Homo sapiens ZNF10 – Zinc finger protein 10 [P21506]

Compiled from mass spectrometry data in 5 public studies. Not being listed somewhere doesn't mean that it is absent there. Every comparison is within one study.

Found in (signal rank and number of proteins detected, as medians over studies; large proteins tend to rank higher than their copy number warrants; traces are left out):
induced pluripotent stem cells [no. 4300 of 7100 (2 studies, 3200 to 5400)]

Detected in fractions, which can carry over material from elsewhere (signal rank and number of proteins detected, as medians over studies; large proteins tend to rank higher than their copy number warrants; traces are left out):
RPMI 8226 cells, cell surface [no. 880 of 3400 (1 study)]

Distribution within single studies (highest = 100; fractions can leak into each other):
K562 cells 100, MOLM-16 cells 34, NOMO-1 cells 30

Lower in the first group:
induced hepatocytes vs iPSCs, both control — induced hepatocytes differentiated from human iPSCs in culture vs human induced pluripotent stem cells — 3.7× (n=5)

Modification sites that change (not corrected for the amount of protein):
Y238 phosphorylation (P21506): kinase-dead DYRK1A(K188R)-SFB vs wild-type DYRK1A-SFB overexpression — human RPE-1 retinal pigment epithelial cells — 3.1× lower (n=4)